**DnaJ and TPR domain-containing protein (NCU02424) in Neurospora crassa**

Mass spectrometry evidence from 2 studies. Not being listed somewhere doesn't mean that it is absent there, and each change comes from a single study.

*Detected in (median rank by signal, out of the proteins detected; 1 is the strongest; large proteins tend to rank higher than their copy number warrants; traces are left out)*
mycelium  #1000 of 3600 (1 study)
conidia  #1800 of 3600 (1 study)
cultured cells  #2100 of 3600 (1 study)